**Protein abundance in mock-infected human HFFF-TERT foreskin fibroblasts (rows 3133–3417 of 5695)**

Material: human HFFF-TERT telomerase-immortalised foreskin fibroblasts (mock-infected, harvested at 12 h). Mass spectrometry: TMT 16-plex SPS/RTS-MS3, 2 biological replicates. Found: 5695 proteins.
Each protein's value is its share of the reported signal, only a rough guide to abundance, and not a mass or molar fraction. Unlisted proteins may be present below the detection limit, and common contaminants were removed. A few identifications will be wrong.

3133. Haloacid dehalogenase-like hydrolase domain-containing 5 (HDHD5); 55 ppm
3134. Ribonuclease H2 subunit B (RNASEH2B); 55 ppm
3135. Zinc finger protein 592 (ZNF592); 55 ppm
3136. Putative protein-lysine deacylase ABHD14B (ABHD14B); 55 ppm
3137. Delta-sarcoglycan (SGCD); 55 ppm
3138. Ubiquitin carboxyl-terminal hydrolase 28 (USP28); 55 ppm
3139. Periodic tryptophan protein 1 homolog (PWP1); 55 ppm
3140. Tudor-interacting repair regulator protein (NUDT16L1); 55 ppm
3141. Pre-mRNA-splicing factor RBM22 (RBM22); 55 ppm
3142. Caspase-4 (CASP4); 55 ppm
3143. Nuclear envelope pore membrane protein POM 121 (POM121); 55 ppm
3144. Coiled-coil domain-containing protein 91 (CCDC91); 55 ppm
3145. Mitochondrial intermediate peptidase (MIPEP); 55 ppm
3146. Golgi-resident adenosine 3',5'-bisphosphate 3'-phosphatase (BPNT2); 55 ppm
3147. All-trans-retinol dehydrogenase [NAD(+)] ADH1B (ADH1B); 55 ppm
3148. Sterol O-acyltransferase 1 (SOAT1); 55 ppm
3149. Focadhesin (FOCAD); 55 ppm
3150. Kinesin-like protein KIFC1 (KIFC1); 55 ppm
3151. Phosphorylated adapter RNA export protein (PHAX); 55 ppm
3152. Decorin (DCN); 55 ppm
3153. Protein transport protein Sec24B (SEC24B); 55 ppm
3154. Matrix-remodeling-associated protein 7 (MXRA7); 55 ppm
3155. GDP-mannose 4,6 dehydratase (GMDS); 55 ppm
3156. Complement C1r subcomponent (C1R); 55 ppm
3157. Sodium-coupled neutral amino acid symporter 2 (SLC38A2); 55 ppm
3158. Kinesin-like protein KIF13B (KIF13B); 55 ppm
3159. Serine/threonine-protein kinase Chk1 (CHEK1); 55 ppm
3160. Protein CMSS1 (CMSS1); 54 ppm
3161. Anoctamin-6 (ANO6); 54 ppm
3162. Oxysterol-binding protein-related protein 9 (OSBPL9); 54 ppm
3163. E3 ubiquitin-protein ligase TRIM4 (TRIM4); 54 ppm
3164. Cleavage and polyadenylation specificity factor subunit 1 (CPSF1); 54 ppm
3165. Multivesicular body subunit 12A (MVB12A); 54 ppm
3166. DNA topoisomerase 3-beta-1 (TOP3B); 54 ppm
3167. Splicing regulatory glutamine/lysine-rich protein 1 (SREK1); 54 ppm
3168. Serine/threonine-protein kinase DCLK2 (DCLK2); 54 ppm
3169. Inositol polyphosphate-4-phosphatase type I A (INPP4A); 54 ppm
3170. Pumilio homolog 2 (PUM2); 54 ppm
3171. Neuroplastin (NPTN); 54 ppm
3172. Endonuclease G, mitochondrial (ENDOG); 54 ppm
3173. Vesicle transport protein SEC20 (BNIP1); 54 ppm
3174. Cytosolic Fe-S cluster assembly factor NUBP1 (NUBP1); 54 ppm
3175. Tripartite motif-containing protein 26 (TRIM26); 54 ppm
3176. TNF receptor-associated factor 2 (TRAF2); 54 ppm
3177. Chromobox protein homolog 8 (CBX8); 54 ppm
3178. Neuronal calcium sensor 1 (NCS1); 54 ppm
3179. Thioredoxin reductase 2, mitochondrial (TXNRD2); 54 ppm
3180. Ribosome production factor 2 homolog (RPF2); 54 ppm
3181. RING finger protein 214 (RNF214); 54 ppm
3182. Translocation protein SEC62 (SEC62); 54 ppm
3183. Neurogenic locus notch homolog protein 2 (NOTCH2); 54 ppm
3184. Glucocorticoid receptor (NR3C1); 54 ppm
3185. [Pyruvate dehydrogenase (acetyl-transferring)] kinase isozyme 1, mitochondrial (PDK1); 53 ppm
3186. RNA 3'-terminal phosphate cyclase-like protein (RCL1); 53 ppm
3187. Kinesin-like protein KIF20B (KIF20B); 53 ppm
3188. Nucleoporin NUP35 (NUP35); 53 ppm
3189. Ankyrin repeat and MYND domain-containing protein 2 (ANKMY2); 53 ppm
3190. Protein GOLM2 (GOLM2); 53 ppm
3191. Vacuolar-sorting protein SNF8 (SNF8); 53 ppm
3192. Probable ATP-dependent RNA helicase DDX28 (DDX28); 53 ppm
3193. WD repeat-containing protein 70 (WDR70); 53 ppm
3194. Multiple coagulation factor deficiency protein 2 (MCFD2); 53 ppm
3195. RNA-binding protein 10 (RBM10); 53 ppm
3196. Transcription factor E2F4 (E2F4); 53 ppm
3197. Tyrosine-protein kinase Lyn (LYN); 53 ppm
3198. Mitogen-activated protein kinase kinase kinase 20 (MAP3K20); 53 ppm
3199. GA-binding protein alpha chain (GABPA); 53 ppm
3200. DNA-directed RNA polymerases I and III subunit RPAC1 (POLR1C); 53 ppm
3201. Phosphoribosyltransferase domain-containing protein 1 (PRTFDC1); 53 ppm
3202. Lipid droplet-regulating VLDL assembly factor AUP1 (AUP1); 53 ppm
3203. Ferritin light chain (FTL); 53 ppm
3204. Lethal(2) giant larvae protein homolog 1 (LLGL1); 53 ppm
3205. Coilin (COIL); 53 ppm
3206. Transcription initiation factor TFIID subunit 10 (TAF10); 53 ppm
3207. RNA binding protein fox-1 homolog 2 (RBFOX2); 53 ppm
3208. Large ribosomal subunit protein uL2m (MRPL2); 53 ppm
3209. Engulfment and cell motility protein 1 (ELMO1); 52 ppm
3210. Pleiotrophin (PTN); 52 ppm
3211. Nuclear cap-binding protein subunit 3 (NCBP3); 52 ppm
3212. Protein TASOR 2 (TASOR2); 52 ppm
3213. Protein Red (IK); 52 ppm
3214. Tropomodulin-1 (TMOD1); 52 ppm
3215. Prostaglandin reductase 2 (PTGR2); 52 ppm
3216. Membrane-bound acylglycerophosphatidylinositol O-acyltransferase MBOAT7 (MBOAT7); 52 ppm
3217. Zinc finger MYM-type protein 2 (ZMYM2); 52 ppm
3218. AP-1 complex subunit sigma-1A (AP1S1); 52 ppm
3219. Zinc finger protein ubi-d4 (DPF2); 52 ppm
3220. Protein kinase C epsilon type (PRKCE); 52 ppm
3221. BRISC and BRCA1-A complex member 2 (BABAM2); 52 ppm
3222. Charged multivesicular body protein 5 (CHMP5); 52 ppm
3223. General transcription factor 3C polypeptide 4 (GTF3C4); 52 ppm
3224. Platelet-derived growth factor receptor alpha (PDGFRA); 52 ppm
3225. Ribonuclease P protein subunit p30 (RPP30); 52 ppm
3226. Intraflagellar transport protein 80 homolog (IFT80); 52 ppm
3227. Enolase-phosphatase E1 (ENOPH1); 52 ppm
3228. RNA N(6)-adenosine-methyltransferase METTL16 (METTL16); 52 ppm
3229. Ubiquitin-like protein NEDD8 (NEDD8); 52 ppm
3230. Mediator of RNA polymerase II transcription subunit 14 (MED14); 52 ppm
3231. Serine/threonine-protein kinase PAK 4 (PAK4); 52 ppm
3232. Exosome complex component RRP4 (EXOSC2); 52 ppm
3233. Cathepsin K (CTSK); 52 ppm
3234. Melanoma-associated antigen D1 (MAGED1); 52 ppm
3235. Heat shock protein beta-8 (HSPB8); 52 ppm
3236. NADH dehydrogenase [ubiquinone] iron-sulfur protein 6, mitochondrial (NDUFS6); 52 ppm
3237. DNA repair protein XRCC1 (XRCC1); 52 ppm
3238. Glutathione peroxidase 7 (GPX7); 52 ppm
3239. Regulation of nuclear pre-mRNA domain-containing protein 2 (RPRD2); 52 ppm
3240. NADH dehydrogenase [ubiquinone] 1 beta subcomplex subunit 7 (NDUFB7); 52 ppm
3241. Ribosomal protein S6 kinase alpha-3 (RPS6KA3); 52 ppm
3242. E3 ubiquitin-protein ligase TRIM21 (TRIM21); 51 ppm
3243. Protein FAM136A (FAM136A); 51 ppm
3244. Adipose-secreted signaling protein (ADISSP); 51 ppm
3245. Transcription factor p65 (RELA); 51 ppm
3246. DNA-directed RNA polymerase I subunit RPA34 (POLR1G); 51 ppm
3247. DnaJ homolog subfamily C member 16 (DNAJC16); 51 ppm
3248. A-kinase anchor protein 8 (AKAP8); 51 ppm
3249. Anaphase-promoting complex subunit CDC26 (CDC26); 51 ppm
3250. Mannose-P-dolichol utilization defect 1 protein (MPDU1); 51 ppm
3251. NADH dehydrogenase [ubiquinone] 1 alpha subcomplex subunit 12 (NDUFA12); 51 ppm
3252. Deoxyhypusine synthase (DHPS); 51 ppm
3253. Spindlin-1 (SPIN1); 51 ppm
3254. Protein phosphatase 1 regulatory subunit 12C (PPP1R12C); 51 ppm
3255. Origin recognition complex subunit 5 (ORC5); 51 ppm
3256. Threonine--tRNA ligase, mitochondrial (TARS2); 51 ppm
3257. NEDD4-like E3 ubiquitin-protein ligase WWP2 (WWP2); 51 ppm
3258. Delta(14)-sterol reductase LBR (LBR); 51 ppm
3259. Sterol 26-hydroxylase, mitochondrial (CYP27A1); 51 ppm
3260. Protein transport protein Sec61 subunit beta (SEC61B); 51 ppm
3261. ADP-ribosylhydrolase ARH3 (ADPRS); 51 ppm
3262. RAC-alpha serine/threonine-protein kinase (AKT1); 51 ppm
3263. Breast cancer anti-estrogen resistance protein 1 (BCAR1); 51 ppm
3264. Exosome complex component RRP43 (EXOSC8); 51 ppm
3265. E3 ubiquitin-protein ligase ZNF598 (ZNF598); 51 ppm
3266. Amidophosphoribosyltransferase (PPAT); 51 ppm
3267. H/ACA ribonucleoprotein complex subunit 2 (NHP2); 50 ppm
3268. Mapk-regulated corepressor-interacting protein 1 (MCRIP1); 50 ppm
3269. Leucine-rich repeat protein SHOC-2 (SHOC2); 50 ppm
3270. Protein phosphatase 1A (PPM1A); 50 ppm
3271. Cystathionine beta-synthase (CBS); 50 ppm
3272. Leupaxin (LPXN); 50 ppm
3273. Medium-chain acyl-CoA ligase ACSF2, mitochondrial (ACSF2); 50 ppm
3274. GTPase Era, mitochondrial (ERAL1); 50 ppm
3275. Alpha-galactosidase A (GLA); 50 ppm
3276. 5'-AMP-activated protein kinase subunit gamma-2 (PRKAG2); 50 ppm
3277. Phosphoserine phosphatase (PSPH); 50 ppm
3278. Bifunctional UDP-N-acetylglucosamine 2-epimerase/N-acetylmannosamine kinase (GNE); 50 ppm
3279. FAST kinase domain-containing protein 2, mitochondrial (FASTKD2); 50 ppm
3280. Transmembrane protein 87B (TMEM87B); 50 ppm
3281. WASH complex subunit 3 (WASHC3); 50 ppm
3282. CUE domain-containing protein 2 (CUEDC2); 50 ppm
3283. Overexpressed in colon carcinoma 1 protein (OCC1); 50 ppm
3284. HCLS1-binding protein 3 (HS1BP3); 50 ppm
3285. Surfeit locus protein 6 (SURF6); 50 ppm
3286. Polycystin-2 (PKD2); 50 ppm
3287. Polynucleotide 5'-hydroxyl-kinase NOL9 (NOL9); 50 ppm
3288. BPTF-associated chromatin complex component 1 (BACC1); 50 ppm
3289. Protein NDRG1 (NDRG1); 50 ppm
3290. RNA-binding protein 15 (RBM15); 50 ppm
3291. Translation machinery-associated protein 16 (TMA16); 50 ppm
3292. Selenocysteine-specific elongation factor (EEFSEC); 50 ppm
3293. Elongator complex protein 2 (ELP2); 50 ppm
3294. Hamartin (TSC1); 50 ppm
3295. Integrator complex subunit 8 (INTS8); 50 ppm
3296. Golgi integral membrane protein 4 (GOLIM4); 50 ppm
3297. Lysophosphatidylserine lipase ABHD12 (ABHD12); 50 ppm
3298. Methylcrotonoyl-CoA carboxylase beta chain, mitochondrial (MCCC2); 50 ppm
3299. Ras GTPase-activating protein 2 (RASA2); 50 ppm
3300. Protein PALS1 (PALS1); 50 ppm
3301. Copper chaperone for superoxide dismutase (CCS); 49 ppm
3302. Nuclear factor of activated T-cells 5 (NFAT5); 49 ppm
3303. Small ribosomal subunit protein bS6m (MRPS6); 49 ppm
3304. Golgin subfamily A member 5 (GOLGA5); 49 ppm
3305. Protein argonaute-1 (AGO1); 49 ppm
3306. Dihydropyrimidine dehydrogenase [NADP(+)] (DPYD); 49 ppm
3307. 5'-AMP-activated protein kinase subunit beta-1 (PRKAB1); 49 ppm
3308. Activating signal cointegrator 1 complex subunit 2 (ASCC2); 49 ppm
3309. Tyrosine-protein phosphatase non-receptor type 14 (PTPN14); 49 ppm
3310. RNA demethylase ALKBH5 (ALKBH5); 49 ppm
3311. Methylosome protein WDR77 (WDR77); 49 ppm
3312. RNA polymerase II subunit A C-terminal domain phosphatase (CTDP1); 49 ppm
3313. BET1 homolog (BET1); 49 ppm
3314. Nucleotidyltransferase MB21D2 (MB21D2); 49 ppm
3315. mRNA export factor GLE1 (GLE1); 49 ppm
3316. N(6)-adenosine-methyltransferase non-catalytic subunit METTL14 (METTL14); 49 ppm
3317. Volume-regulated anion channel subunit LRRC8A (LRRC8A); 49 ppm
3318. Histidine--tRNA ligase, mitochondrial (HARS2); 49 ppm
3319. Methylcrotonoyl-CoA carboxylase subunit alpha, mitochondrial (MCCC1); 49 ppm
3320. Carboxypeptidase D (CPD); 49 ppm
3321. Peptidyl-prolyl cis-trans isomerase NIMA-interacting 4 (PIN4); 49 ppm
3322. Pleckstrin homology-like domain family A member 1 (PHLDA1); 49 ppm
3323. Serine/arginine-rich splicing factor 8 (SRSF8); 49 ppm
3324. Calcium uptake protein 1, mitochondrial (MICU1); 49 ppm
3325. Platelet-activating factor acetylhydrolase IB subunit alpha1 (PAFAH1B3); 49 ppm
3326. RAC-gamma serine/threonine-protein kinase (AKT3); 49 ppm
3327. Inositol hexakisphosphate kinase 1 (IP6K1); 49 ppm
3328. Serine/arginine-rich splicing factor 10 (SRSF10); 49 ppm
3329. Proteasome assembly chaperone 3 (PSMG3); 49 ppm
3330. Proteasome maturation protein (POMP); 49 ppm
3331. Dual specificity protein kinase TTK (TTK); 48 ppm
3332. Patatin-like phospholipase domain-containing protein 6 (PNPLA6); 48 ppm
3333. Coiled-coil domain-containing protein 43 (CCDC43); 48 ppm
3334. Inhibitor of nuclear factor kappa-B kinase subunit beta (IKBKB); 48 ppm
3335. Telomeric repeat-binding factor 2 (TERF2); 48 ppm
3336. Serine/threonine-protein kinase RIO2 (RIOK2); 48 ppm
3337. Hydroxyacylglutathione hydrolase, mitochondrial (HAGH); 48 ppm
3338. Retrotransposon Gag-like protein 8C (RTL8C); 48 ppm
3339. Ceramide transfer protein (CERT1); 48 ppm
3340. Rootletin (CROCC); 48 ppm
3341. Armadillo repeat-containing protein 1 (ARMC1); 48 ppm
3342. Protein kinase C and casein kinase substrate in neurons protein 3 (PACSIN3); 48 ppm
3343. Apoptosis-stimulating of p53 protein 2 (TP53BP2); 48 ppm
3344. Ras-related protein Rab-13 (RAB13); 48 ppm
3345. SWI/SNF-related matrix-associated actin-dependent regulator of chromatin subfamily D member 2 (SMARCD2); 48 ppm
3346. Lysosomal phospholipase A and acyltransferase (PLA2G15); 48 ppm
3347. Kinesin-like protein KIF13A (KIF13A); 48 ppm
3348. Histone-lysine N-methyltransferase SETD2 (SETD2); 48 ppm
3349. Dysferlin (DYSF); 48 ppm
3350. Immunoglobulin-binding protein 1 (IGBP1); 48 ppm
3351. Small ribosomal subunit protein mS33 (MRPS33); 48 ppm
3352. Phospholipid-transporting ATPase IG (ATP11C); 48 ppm
3353. Four and a half LIM domains protein 3 (FHL3); 48 ppm
3354. Transcription elongation factor A protein 3 (TCEA3); 48 ppm
3355. Epidermal growth factor receptor kinase substrate 8-like protein 2 (EPS8L2); 48 ppm
3356. Vascular endothelial growth factor receptor 1 (FLT1); 48 ppm
3357. Large ribosomal subunit protein uL24m (MRPL24); 48 ppm
3358. Large ribosomal subunit protein mL45 (MRPL45); 48 ppm
3359. Transmembrane protein 87A (TMEM87A); 48 ppm
3360. Heat shock protein beta-6 (HSPB6); 48 ppm
3361. Transcription initiation factor TFIID subunit 9 (TAF9); 48 ppm
3362. Regulation of nuclear pre-mRNA domain-containing protein 1A (RPRD1A); 47 ppm
3363. DNA dC->dU-editing enzyme APOBEC-3C (APOBEC3C); 47 ppm
3364. Serine/threonine-protein phosphatase 2A catalytic subunit alpha isoform (PPP2CA); 47 ppm
3365. DDRGK domain-containing protein 1 (DDRGK1); 47 ppm
3366. Borealin (CDCA8); 47 ppm
3367. Acylphosphatase-1 (ACYP1); 47 ppm
3368. Transcriptional repressor protein YY1 (YY1); 47 ppm
3369. Apolipoprotein L2 (APOL2); 47 ppm
3370. Enhancer of mRNA-decapping protein 3 (EDC3); 47 ppm
3371. Evolutionarily conserved signaling intermediate in Toll pathway, mitochondrial (ECSIT); 47 ppm
3372. Protein SSXT (SS18); 47 ppm
3373. NF-kappa-B-repressing factor (NKRF); 47 ppm
3374. ADP-ribosylation factor-binding protein GGA1 (GGA1); 47 ppm
3375. Transcriptional repressor CTCF (CTCF); 47 ppm
3376. mRNA-capping enzyme (RNGTT); 47 ppm
3377. Lysosomal Pro-X carboxypeptidase (PRCP); 47 ppm
3378. Alpha-synuclein (SNCA); 47 ppm
3379. Nuclear pore complex protein Nup85 (NUP85); 47 ppm
3380. Zinc finger protein 512 (ZNF512); 47 ppm
3381. Netrin-4 (NTN4); 47 ppm
3382. Lysine-specific demethylase 2A (KDM2A); 47 ppm, seen in 1 of 2
3383. Actin-related protein 8 (ACTR8); 47 ppm
3384. Egl nine homolog 1 (EGLN1); 47 ppm
3385. Vacuolar protein sorting-associated protein 51 homolog (VPS51); 47 ppm
3386. Coronin-1A (CORO1A); 47 ppm
3387. Histone H2B type 3-B (H2BC26); 47 ppm
3388. Integrator complex subunit 12 (INTS12); 47 ppm
3389. Histone H1.2 (H1-2); 47 ppm
3390. Legumain (LGMN); 47 ppm
3391. Serine/threonine-protein phosphatase 6 regulatory ankyrin repeat subunit B (ANKRD44); 47 ppm
3392. Spermatogenesis-defective protein 39 homolog (VIPAS39); 47 ppm
3393. Tetratricopeptide repeat protein 9C (TTC9C); 47 ppm
3394. Core-binding factor subunit beta (CBFB); 47 ppm
3395. U3 small nucleolar ribonucleoprotein protein MPP10 (MPHOSPH10); 47 ppm
3396. Dynactin subunit 6 (DCTN6); 47 ppm
3397. UPF0696 protein C11orf68 (C11orf68); 47 ppm
3398. Caspase-6 (CASP6); 47 ppm
3399. Abl interactor 2 (ABI2); 47 ppm
3400. Alpha-1,3-mannosyl-glycoprotein 2-beta-N-acetylglucosaminyltransferase (MGAT1); 46 ppm
3401. HAUS augmin-like complex subunit 6 (HAUS6); 46 ppm
3402. Phosphatidylinositol 5-phosphate 4-kinase type-2 alpha (PIP4K2A); 46 ppm
3403. NADH dehydrogenase [ubiquinone] iron-sulfur protein 8, mitochondrial (NDUFS8); 46 ppm
3404. Ras-related protein Rab-12 (RAB12); 46 ppm
3405. Glutaredoxin-2, mitochondrial (GLRX2); 46 ppm
3406. RILP-like protein 1 (RILPL1); 46 ppm
3407. Ras-related protein Rab-4B (RAB4B); 46 ppm
3408. Sulfhydryl oxidase 2 (QSOX2); 46 ppm
3409. BAR/IMD domain-containing adapter protein 2-like 1 (BAIAP2L1); 46 ppm
3410. Large ribosomal subunit protein mL50 (MRPL50); 46 ppm
3411. Protein ARK2N (ARK2N); 46 ppm
3412. Microtubule cross-linking factor 2 (MTCL2); 46 ppm
3413. Tumor necrosis factor alpha-induced protein 2 (TNFAIP2); 46 ppm
3414. V-type proton ATPase subunit G 1 (ATP6V1G1); 46 ppm
3415. Receptor-type tyrosine-protein phosphatase gamma (PTPRG); 46 ppm
3416. Syntaxin-18 (STX18); 46 ppm
3417. Probable cysteine--tRNA ligase, mitochondrial (CARS2); 46 ppm